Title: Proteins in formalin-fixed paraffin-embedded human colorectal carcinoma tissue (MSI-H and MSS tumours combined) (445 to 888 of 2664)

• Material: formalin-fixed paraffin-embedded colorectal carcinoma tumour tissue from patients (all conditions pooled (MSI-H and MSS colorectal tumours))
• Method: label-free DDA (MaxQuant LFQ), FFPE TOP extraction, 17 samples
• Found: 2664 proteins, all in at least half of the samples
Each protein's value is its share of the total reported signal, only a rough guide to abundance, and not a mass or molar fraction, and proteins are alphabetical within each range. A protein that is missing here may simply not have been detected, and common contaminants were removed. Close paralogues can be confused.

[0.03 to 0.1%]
• ACAT1, Acetyl-CoA acetyltransferase, mitochondrial
• ACLY, ATP-citrate synthase
• ALDH9A1, 4-trimethylaminobutyraldehyde dehydrogenase
• AP2B1, AP-2 complex subunit beta
• APMAP, Adipocyte plasma membrane-associated protein
• APRT, Adenine phosphoribosyltransferase
• ARCN1, Coatomer subunit delta
• ARHGAP1, Rho GTPase-activating protein 1
• ARHGDIA, Rho GDP-dissociation inhibitor 1
• ASMTL, Probable bifunctional dTTP/UTP pyrophosphatase/methyltransferase protein
• ATP5PO, ATP synthase peripheral stalk subunit OSCP, mitochondrial
• BLVRB, Flavin reductase (NADPH)
• CAPNS1, Calpain small subunit 1
• CBR1, Carbonyl reductase [NADPH] 1
• COL3A1, Collagen alpha-1(III) chain
• COL4A2, Collagen alpha-2(IV) chain
• COPG1, Coatomer subunit gamma-1
• CORO1C, Coronin-1C
• COX4I1, Cytochrome c oxidase subunit 4 isoform 1, mitochondrial
• CTNND1, Catenin delta-1
• CTTN, Src substrate cortactin
• CYC1, Cytochrome c1, heme protein, mitochondrial
• DDX17, Probable ATP-dependent RNA helicase DDX17
• DHX15, ATP-dependent RNA helicase DHX15
• DPYSL2, Dihydropyrimidinase-related protein 2
• EFEMP1, EGF-containing fibulin-like extracellular matrix protein 1
• EFHD2, EF-hand domain-containing protein D2
• EIF2S1, Eukaryotic translation initiation factor 2 subunit 1
• EIF3A, Eukaryotic translation initiation factor 3 subunit A
• EIF4G1, Eukaryotic translation initiation factor 4 gamma 1
• ELAVL1, ELAV-like protein 1
• EML4, Echinoderm microtubule-associated protein-like 4
• ETHE1, Persulfide dioxygenase ETHE1, mitochondrial
• FABP5, Fatty acid-binding protein 5
• FH, Fumarate hydratase, mitochondrial
• FSCN1, Fascin
• GMDS, GDP-mannose 4,6 dehydratase
• H2AZ2/H2AZ1, Histone H2A.V
• HDGF, Hepatoma-derived growth factor
• HINT1, Adenosine 5'-monophosphoramidase HINT1
• HNRNPUL2, Heterogeneous nuclear ribonucleoprotein U-like protein 2
• IGKV3-20, Immunoglobulin kappa variable 3-20
• IMMT, MICOS complex subunit MIC60
• ITGB1, Integrin beta-1
• JUP, Junction plakoglobin
• LAMB2, Laminin subunit beta-2
• LAMC1, Laminin subunit gamma-1
• LPP, Lipoma-preferred partner
• MAPRE1, Microtubule-associated protein RP/EB family member 1
• MYL12A/MYL12B, Myosin regulatory light chain 12A
• MYOF, Myoferlin
• NID1, Nidogen-1
• NPEPPS, Puromycin-sensitive aminopeptidase
• PGM5, Phosphoglucomutase-like protein 5
• PLG, Plasminogen
• PREP, Prolyl endopeptidase
• PRG2, Bone marrow proteoglycan
• PRKCSH, Glucosidase 2 subunit beta
• RAB2A/RAB2B, Ras-related protein Rab-2A
• RAB5C, Ras-related protein Rab-5C
• RAB6A/RAB6B, Ras-related protein Rab-6A
• RPL17, Large ribosomal subunit protein uL22
• RPL19, Large ribosomal subunit protein eL19
• RPL22, Large ribosomal subunit protein eL22
• RPS10, Small ribosomal subunit protein eS10
• RPS26/RPS26P11, Small ribosomal subunit protein eS26
• RPS27, Small ribosomal subunit protein eS27
• S100A10, Protein S100-A10
• S100P, Protein S100-P
• SDHA, Succinate dehydrogenase [ubiquinone] flavoprotein subunit, mitochondrial
• SEPTIN2, Septin-2
• SEPTIN9, Septin-9
• SERPINC1, Antithrombin-III
• SLC25A24, Mitochondrial adenyl nucleotide antiporter SLC25A24
• SLC25A5, ADP/ATP translocase 2
• SNRPD2, Small nuclear ribonucleoprotein Sm D2
• SOD1, Superoxide dismutase [Cu-Zn]
• SRI, Sorcin
• SRSF3, Serine/arginine-rich splicing factor 3
• STAT1, Signal transducer and activator of transcription 1-alpha/beta
• SUCLG2, Succinate--CoA ligase [GDP-forming] subunit beta, mitochondrial
• SYNM, Synemin
• THBS1, Thrombospondin-1
• TMPO, Lamina-associated polypeptide 2, isoforms beta/gamma
• TMSB4X, Thymosin beta-4
• TPM3, Tropomyosin alpha-3 chain
• TPP1, Tripeptidyl-peptidase 1
• TPT1, Translationally-controlled tumor protein
• TSPO, Translocator protein
• UGDH, UDP-glucose 6-dehydrogenase
• VPS35, Vacuolar protein sorting-associated protein 35
• YBX1, Y-box-binding protein 1
• YWHAQ, 14-3-3 protein theta

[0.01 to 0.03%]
• AARS1, Alanine--tRNA ligase, cytoplasmic
• ABHD11, sn-1-specific diacylglycerol lipase ABHD11
• ABHD14B, Putative protein-lysine deacylase ABHD14B
• ACP1, Low molecular weight phosphotyrosine protein phosphatase
• ACSL5, Long-chain-fatty-acid--CoA ligase 5
• ADH5, Alcohol dehydrogenase class-3
• AHSG, Alpha-2-HS-glycoprotein
• AIFM1, Apoptosis-inducing factor 1, mitochondrial
• AK2, Adenylate kinase 2, mitochondrial
• AK3, GTP:AMP phosphotransferase AK3, mitochondrial
• AKR1B1, Aldo-keto reductase family 1 member B1
• ALDH7A1, Alpha-aminoadipic semialdehyde dehydrogenase
• ALYREF, THO complex subunit 4
• ANP32A, Acidic leucine-rich nuclear phosphoprotein 32 family member A
• ANP32B, Acidic leucine-rich nuclear phosphoprotein 32 family member B
• ANXA7, Annexin A7
• AP2A1, AP-2 complex subunit alpha-1
• APCS, Serum amyloid P-component
• APEX1, DNA repair nuclease/redox regulator APEX1
• API5, Apoptosis inhibitor 5
• ARHGDIB, Rho GDP-dissociation inhibitor 2
• ARPC3, Actin-related protein 2/3 complex subunit 3
• ASL, Argininosuccinate lyase
• ATP1B1, Sodium/potassium-transporting ATPase subunit beta-1
• ATP5F1C, ATP synthase F(1) complex subunit gamma, mitochondrial
• ATP5F1EP2/ATP5F1E, ATP synthase subunit epsilon-like protein, mitochondrial
• ATP5PB, ATP synthase peripheral stalk subunit b, mitochondrial
• ATP5PD, ATP synthase peripheral stalk subunit d, mitochondrial
• ATP6V1A, V-type proton ATPase catalytic subunit A
• BANF1, Barrier-to-autointegration factor
• BCAP31, B-cell receptor-associated protein 31
• CA1, Carbonic anhydrase 1
• CA2, Carbonic anhydrase 2
• CAD, Multifunctional protein CAD
• CALU, Calumenin
• CAMP, Cathelicidin antimicrobial peptide
• CAPN2, Calpain-2 catalytic subunit
• CAVIN1, Caveolae-associated protein 1
• CCAR2, Cell cycle and apoptosis regulator protein 2
• CD44, CD44 antigen
• CD59, CD59 glycoprotein
• CDC37, Hsp90 co-chaperone Cdc37
• CEACAM6, Cell adhesion molecule CEACAM6
• CFB, Complement factor B
• CFH, Complement factor H
• CHCHD3, MICOS complex subunit MIC19
• CLCA1, Calcium-activated chloride channel regulator 1
• CLIC4, Chloride intracellular channel protein 4
• CLTA, Clathrin light chain A
• COL18A1, Collagen alpha-1(XVIII) chain
• COLGALT1, Procollagen galactosyltransferase 1
• COPB1, Coatomer subunit beta
• COPB2, Coatomer subunit beta'
• CORO1B, Coronin-1B
• COTL1, Coactosin-like protein
• COX5B, Cytochrome c oxidase subunit 5B, mitochondrial
• COX6B1, Cytochrome c oxidase subunit 6B1
• COX6C, Cytochrome c oxidase subunit 6C
• CP, Ceruloplasmin
• CPNE1, Copine-1
• CPNE3, Copine-3
• CRYZ, Quinone oxidoreductase
• CYFIP1, Cytoplasmic FMR1-interacting protein 1
• DAD1, Dolichyl-diphosphooligosaccharide--protein glycosyltransferase subunit DAD1
• DBI, Acyl-CoA-binding protein
• DBNL, Drebrin-like protein
• DCN, Decorin
• DDAH1, N(G),N(G)-dimethylarginine dimethylaminohydrolase 1
• DDB1, DNA damage-binding protein 1
• DDOST, Dolichyl-diphosphooligosaccharide--protein glycosyltransferase 48 kDa subunit
• DDT/DDTL, D-dopachrome decarboxylase
• DDX1, ATP-dependent RNA helicase DDX1
• DLAT, Dihydrolipoyllysine-residue acetyltransferase component of pyruvate dehydrogenase complex, mitochondrial
• DLD, Dihydrolipoyl dehydrogenase, mitochondrial
• DNAJA2, DnaJ homolog subfamily A member 2
• DNM2, Dynamin-2
• DNPEP, Aspartyl aminopeptidase
• DPP3, Dipeptidyl peptidase 3
• DSG2, Desmoglein-2
• DSP, Desmoplakin
• ECH1, Delta(3,5)-Delta(2,4)-dienoyl-CoA isomerase, mitochondrial
• ECHS1, Enoyl-CoA hydratase, mitochondrial
• EEF1B2, Elongation factor 1-beta
• EHD2, EH domain-containing protein 2
• EIF2S2, Eukaryotic translation initiation factor 2 subunit 2
• EIF3B, Eukaryotic translation initiation factor 3 subunit B
• EIF3C/EIF3CL, Eukaryotic translation initiation factor 3 subunit C
• EIF3E, Eukaryotic translation initiation factor 3 subunit E
• EIF3F, Eukaryotic translation initiation factor 3 subunit F
• EIF3I, Eukaryotic translation initiation factor 3 subunit I
• EIF4A2, Eukaryotic initiation factor 4A-II
• EIF4A3, Eukaryotic initiation factor 4A-III
• EIF4B, Eukaryotic translation initiation factor 4B
• EIF4H, Eukaryotic translation initiation factor 4H
• EIF6, Eukaryotic translation initiation factor 6
• ELOB, Elongin-B
• EPB41L2, Band 4.1-like protein 2
• EPRS1, Bifunctional glutamate/proline--tRNA ligase
• ERH, Enhancer of rudimentary homolog
• ERO1A, ERO1-like protein alpha
• ERP44, Endoplasmic reticulum resident protein 44
• ESD, S-formylglutathione hydrolase
• ESYT1, Extended synaptotagmin-1
• FABP1, Fatty acid-binding protein, liver
• FAM120A, Constitutive coactivator of PPAR-gamma-like protein 1
• FARSB, Phenylalanine--tRNA ligase beta subunit
• FBLN2, Fibulin-2
• FBP1, Fructose-1,6-bisphosphatase 1
• FERMT2, Fermitin family homolog 2
• FERMT3, Fermitin family homolog 3
• FHL1, Four and a half LIM domains protein 1
• FHL2, Four and a half LIM domains protein 2
• FKBP4, Peptidyl-prolyl cis-trans isomerase FKBP4
• FUBP1, Far upstream element-binding protein 1
• G3BP1, Ras GTPase-activating protein-binding protein 1
• G6PD, Glucose-6-phosphate 1-dehydrogenase
• GARS1, Glycine--tRNA ligase
• GART, Trifunctional purine biosynthetic protein adenosine-3
• GBP1, Guanylate-binding protein 1
• GC, Vitamin D-binding protein
• GCN1, Stalled ribosome sensor GCN1
• GFUS, GDP-L-fucose synthase
• GLG1, Golgi apparatus protein 1
• GLO1, Lactoylglutathione lyase
• GLOD4, Glyoxalase domain-containing protein 4
• GNB1, Guanine nucleotide-binding protein G(I)/G(S)/G(T) subunit beta-1
• GOT1, Aspartate aminotransferase, cytoplasmic
• GPD2, Glycerol-3-phosphate dehydrogenase, mitochondrial
• GPX1, Glutathione peroxidase 1
• GPX2, Glutathione peroxidase 2
• GSR, Glutathione reductase, mitochondrial
• GSS, Glutathione synthetase
• GSTK1, Glutathione S-transferase kappa 1
• H1-10, Histone H1.10
• HADH, Hydroxyacyl-coenzyme A dehydrogenase, mitochondrial
• HARS1, Histidine--tRNA ligase, cytoplasmic
• HDLBP, Vigilin
• HIBCH, 3-hydroxyisobutyryl-CoA hydrolase, mitochondrial
• HLA-B, HLA class I histocompatibility antigen, B alpha chain
• HLA-DRA, HLA class II histocompatibility antigen, DR alpha chain
• HLA-DRB1, HLA class II histocompatibility antigen, DRB1 beta chain
• HMGA1, High mobility group protein HMG-I/HMG-Y
• HMGB2, High mobility group protein B2
• HMGN4, High mobility group nucleosome-binding domain-containing protein 4
• HNRNPA0, Heterogeneous nuclear ribonucleoprotein A0
• HNRNPF, Heterogeneous nuclear ribonucleoprotein F
• HNRNPH3, Heterogeneous nuclear ribonucleoprotein H3
• HP1BP3, Heterochromatin protein 1-binding protein 3
• HRG, Histidine-rich glycoprotein
• HSPA4, Heat shock 70 kDa protein 4
• HSPB6, Heat shock protein beta-6
• HSPH1, Heat shock protein 105 kDa
• HUWE1, E3 ubiquitin-protein ligase HUWE1
• IARS1, Isoleucine--tRNA ligase, cytoplasmic
• IDH3A, Isocitrate dehydrogenase [NAD] subunit alpha, mitochondrial
• IGKV3-15/IGKV3D-15/IGKV3D-7, Immunoglobulin kappa variable 3-15
• ILK, Scaffold protein ILK
• IMPDH2, Inosine-5'-monophosphate dehydrogenase 2
• IPO5, Importin-5
• ISG15, Ubiquitin-like protein ISG15
• ITGA6, Integrin alpha-6
• ITGB2, Integrin beta-2
• ITGB4, Integrin beta-4
• ITIH1, Inter-alpha-trypsin inhibitor heavy chain H1
• ITIH2, Inter-alpha-trypsin inhibitor heavy chain H2
• ITIH4, Inter-alpha-trypsin inhibitor heavy chain H4
• JCHAIN, Immunoglobulin J chain
• KARS1, Lysine--tRNA ligase
• KCTD12, BTB/POZ domain-containing protein KCTD12
• KIF5B, Kinesin-1 heavy chain
• KNG1, Kininogen-1
• LAD1, Ladinin-1
• LAMA5, Laminin subunit alpha-5
• LAMP1, Lysosome-associated membrane glycoprotein 1
• LCN2, Neutrophil gelatinase-associated lipocalin
• LIMA1, LIM domain and actin-binding protein 1
• LMAN2, Vesicular integral-membrane protein VIP36
• LONP1, Lon protease homolog, mitochondrial
• LPCAT2, Lysophosphatidylcholine acyltransferase 2
• LRRC59, Leucine-rich repeat-containing protein 59
• LTA4H, Leukotriene A-4 hydrolase
• MAPK1, Mitogen-activated protein kinase 1
• MARCKS, Myristoylated alanine-rich C-kinase substrate
• MAT2A, S-adenosylmethionine synthase isoform type-2
• MDH1, Malate dehydrogenase, cytoplasmic
• ME2, NAD-dependent malic enzyme, mitochondrial
• MFAP2, Microfibrillar-associated protein 2
• MISP, Mitotic interactor and substrate of PLK1
• MNDA, Myeloid cell nuclear differentiation antigen
• MPST, 3-mercaptopyruvate sulfurtransferase
• MTCH2, Mitochondrial carrier homolog 2
• MTDH, Protein LYRIC
• MYO1C, Unconventional myosin-Ic
• MYO1D, Unconventional myosin-Id
• MZB1, Marginal zone B- and B1-cell-specific protein
• NANS, N-acetylneuraminate-9-phosphate synthase
• NAP1L4, Nucleosome assembly protein 1-like 4
• NAPRT, Nicotinate phosphoribosyltransferase
• NARS1, Asparagine--tRNA ligase, cytoplasmic
• NDUFS1, NADH-ubiquinone oxidoreductase 75 kDa subunit, mitochondrial
• NIBAN2, Protein Niban 2
• NID2, Nidogen-2
• NME1, Nucleoside diphosphate kinase A
• NNMT, Nicotinamide N-methyltransferase
• NNT, NAD(P) transhydrogenase, mitochondrial
• NSF, Vesicle-fusing ATPase
• NUMA1, Nuclear mitotic apparatus protein 1
• NUTF2, Nuclear transport factor 2
• OGN, Mimecan
• ORM2, Alpha-1-acid glycoprotein 2
• OTUB1, Ubiquitin thioesterase OTUB1
• PAFAH1B3, Platelet-activating factor acetylhydrolase IB subunit alpha1
• PAICS, Bifunctional phosphoribosylaminoimidazole carboxylase/phosphoribosylaminoimidazole succinocarboxamide synthetase
• PARP1, Poly [ADP-ribose] polymerase 1
• PARVA, Alpha-parvin
• PCK2, Phosphoenolpyruvate carboxykinase [GTP], mitochondrial
• PCNA, Proliferating cell nuclear antigen
• PDCD6IP, Programmed cell death 6-interacting protein
• PDHA1, Pyruvate dehydrogenase E1 component subunit alpha, somatic form, mitochondrial
• PDLIM5, PDZ and LIM domain protein 5
• PDXK, Pyridoxal kinase
• PFKP, ATP-dependent 6-phosphofructokinase, platelet type
• PGAM5, Serine/threonine-protein phosphatase PGAM5, mitochondrial
• PGLS, 6-phosphogluconolactonase
• PGM1, Phosphoglucomutase-1
• PGM2, Phosphopentomutase
• PGRMC1, Membrane-associated progesterone receptor component 1
• PKP3, Plakophilin-3
• PLIN3, Perilipin-3
• PLS1, Plastin-1
• PLS3, Plastin-3
• PNP, Purine nucleoside phosphorylase
• PRELP, Prolargin
• PRKAR2A, cAMP-dependent protein kinase type II-alpha regulatory subunit
• PRMT1, Protein arginine N-methyltransferase 1
• PRPF19, Pre-mRNA-processing factor 19
• PRPF8, Pre-mRNA-processing-splicing factor 8
• PRPS2, Ribose-phosphate pyrophosphokinase 2
• PRTN3, Myeloblastin
• PSMA2, Proteasome subunit alpha type-2
• PSMA3, Proteasome subunit alpha type-3
• PSMA4, Proteasome subunit alpha type-4
• PSMA5, Proteasome subunit alpha type-5
• PSMA7, Proteasome subunit alpha type-7
• PSMB1, Proteasome subunit beta type-1
• PSMB10, Proteasome subunit beta type-10
• PSMB2, Proteasome subunit beta type-2
• PSMB3, Proteasome subunit beta type-3
• PSMB4, Proteasome subunit beta type-4
• PSMB9, Proteasome subunit beta type-9
• PSMC1, 26S proteasome regulatory subunit 4
• PSMC2, 26S proteasome regulatory subunit 7
• PSMC4, 26S proteasome regulatory subunit 6B
• PSMC5, 26S proteasome regulatory subunit 8
• PSMC6, 26S proteasome regulatory subunit 10B
• PSMD11, 26S proteasome non-ATPase regulatory subunit 11
• PSMD13, 26S proteasome non-ATPase regulatory subunit 13
• PSMD2, 26S proteasome non-ATPase regulatory subunit 2
• PSMD3, 26S proteasome non-ATPase regulatory subunit 3
• PTGES3, Prostaglandin E synthase 3
• PTMA, Prothymosin alpha
• QARS1, Glutamine--tRNA ligase
• RAB10, Ras-related protein Rab-10
• RAB14, Ras-related protein Rab-14
• RAD23B, UV excision repair protein RAD23 homolog B
• RALGAPA2, Ral GTPase-activating protein subunit alpha-2
• RARS1, Arginine--tRNA ligase, cytoplasmic
• RBBP4, Histone-binding protein RBBP4
• RBM14, RNA-binding protein 14
• RCN1, Reticulocalbin-1
• RPL14, Large ribosomal subunit protein eL14
• RPL21, Large ribosomal subunit protein eL21
• RPL24, Large ribosomal subunit protein eL24
• RPL27, Large ribosomal subunit protein eL27
• RPL29, Large ribosomal subunit protein eL29
• RPL36, Large ribosomal subunit protein eL36
• RPL36AL, Ribosomal protein eL42-like
• RPS15, Small ribosomal subunit protein uS19
• RPS21, Small ribosomal subunit protein eS21
• RTCB, RNA-splicing ligase RtcB homolog
• RTN4, Reticulon-4
• RTRAF, RNA transcription, translation and transport factor protein
• RUVBL1, RuvB-like 1
• RUVBL2, RuvB-like 2
• S100A12, Protein S100-A12
• SAR1A, Small COPII coat GTPase SAR1A
• SARNP, SAP domain-containing ribonucleoprotein
• SARS1, Serine--tRNA ligase, cytoplasmic
• SBDS, Ribosome maturation protein SBDS
• SCCPDH, Saccharopine dehydrogenase-like oxidoreductase
• SEC22B, Vesicle-trafficking protein SEC22b
• SEC23A, Protein transport protein Sec23A
• SEC31A, Protein transport protein Sec31A
• SEC61A1, Protein transport protein Sec61 subunit alpha isoform 1
• SEPTIN7, Septin-7
• SERPINB6, Serpin B6
• SF3B1, Splicing factor 3B subunit 1
• SF3B2, Splicing factor 3B subunit 2
• SF3B3, Splicing factor 3B subunit 3
• SFXN1, Sideroflexin-1
• SFXN3, Sideroflexin-3
• SH3BGRL, Adapter SH3BGRL
• SLC12A2, Solute carrier family 12 member 2
• SLC25A1, Tricarboxylate transport protein, mitochondrial
• SLC25A11, Mitochondrial 2-oxoglutarate/malate carrier protein
• SNRNP200, U5 small nuclear ribonucleoprotein 200 kDa helicase
• SNRPD1, Small nuclear ribonucleoprotein Sm D1
• SNRPD3, Small nuclear ribonucleoprotein Sm D3
• SNX3, Sorting nexin-3
• SORD, Sorbitol dehydrogenase
• SPR, Sepiapterin reductase
• SPTLC2, Serine palmitoyltransferase 2
• SRSF2, Serine/arginine-rich splicing factor 2
• SRSF6, Serine/arginine-rich splicing factor 6
• SSB, Lupus La protein
• SSBP1, Single-stranded DNA-binding protein, mitochondrial
• ST13/ST13P5/ST13P4, Hsc70-interacting protein
• STMN1, Stathmin
• STOM, Stomatin
• STT3A, Dolichyl-diphosphooligosaccharide--protein glycosyltransferase subunit STT3A
• SUB1, Activated RNA polymerase II transcriptional coactivator p15
• SUCLA2, Succinate--CoA ligase [ADP-forming] subunit beta, mitochondrial
• SUCLG1, Succinate--CoA ligase [ADP/GDP-forming] subunit alpha, mitochondrial
• SYNCRIP, Heterogeneous nuclear ribonucleoprotein Q
• SYNPO2, Synaptopodin-2
• TAPBP, Tapasin
• TARS1, Threonine--tRNA ligase 1, cytoplasmic
• TBCA, Tubulin-specific chaperone A
• TES, Testin
• TFG, Protein TFG
• TFRC, Transferrin receptor protein 1
• THY1, Thy-1 membrane glycoprotein
• TMEM109, Voltage-gated monoatomic cation channel TMEM109
• TNS1, Tensin-1
• TPD52L2, Tumor protein D54
• TPSAB1/TPSB2, Tryptase alpha/beta-1
• TSN, Translin
• TTLL12, Tubulin--tyrosine ligase-like protein 12
• UBE2L3, Ubiquitin-conjugating enzyme E2 L3
• UBE2V1, Ubiquitin-conjugating enzyme E2 variant 1
• UGP2, UTP--glucose-1-phosphate uridylyltransferase
• UQCRB, Cytochrome b-c1 complex subunit 7
• UQCRFS1/UQCRFS1P1, Cytochrome b-c1 complex subunit Rieske, mitochondrial
• USP14, Ubiquitin carboxyl-terminal hydrolase 14
• USP5, Ubiquitin carboxyl-terminal hydrolase 5
• VAPA, Vesicle-associated membrane protein-associated protein A
• VAPB, Vesicle-associated membrane protein-associated protein B/C
• VASP, Vasodilator-stimulated phosphoprotein
• VAT1, Synaptic vesicle membrane protein VAT-1 homolog
• YWHAG, 14-3-3 protein gamma
• YWHAH, 14-3-3 protein eta